## CELE_Y39A3CL.4 TLDc domain-containing protein, Caenorhabditis elegans [G4SRU7]

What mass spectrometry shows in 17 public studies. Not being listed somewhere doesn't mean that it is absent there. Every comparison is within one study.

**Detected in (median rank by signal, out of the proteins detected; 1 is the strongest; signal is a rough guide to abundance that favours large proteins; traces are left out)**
• dauer larva; rank 1500 of 3100 (1 study)
• whole animal; rank 2000 of 4700 (2 studies, 1800 to 2200)
• whole organism; rank 2300 of 4500 (5 studies, 1900 to 2500)
• whole body; rank 2500 of 5100 (4 studies, 2100 to 3300)
• young adult; rank 2700 of 5200 (2 studies, 2300 to 3200)

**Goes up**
• insoluble fraction of lysate from non-synchronized hsp-17 deletion Caenorhabditis elegans heated at 37 °C | added Sip1 vs no added chaperone | 2.2× (n=4)

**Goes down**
• whole L1 larvae of Caenorhabditis elegans (wild type N2) | UV-B (60 mJ/cm2, 6 h) vs mock treatment | 1.8× (n=5)
• whole L1 larvae of Caenorhabditis elegans lin-52(n771) mutants | UV-B (60 mJ/cm2, 6 h) vs mock treatment | 1.8× (n=5)
• whole daf-2(e1370) mutant Caenorhabditis elegans larvae | L3 larvae (exiting dauer) vs dauer larvae | 12× (n=3)
• soluble fraction of lysate from non-synchronized hsp-17 deletion Caenorhabditis elegans heated at 37 °C | added Hsp17 vs no added chaperone | 1.5× (n=4)
• soluble fraction of lysate from non-synchronized hsp-17 deletion Caenorhabditis elegans heated at 37 °C | added Sip1 vs no added chaperone | 2× (n=4)

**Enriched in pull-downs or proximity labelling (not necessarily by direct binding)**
• streptavidin pull-downs of biotinylated proteins from whole Caenorhabditis elegans animals | DAF-16::TurboID pull-down vs control line pull-down, wild-type background | 120× (n=3)
• streptavidin pull-downs of biotinylated proteins from whole Caenorhabditis elegans animals | DAF-16::TurboID pull-down in daf-2(e1370) vs control line pull-down | 140× (n=3)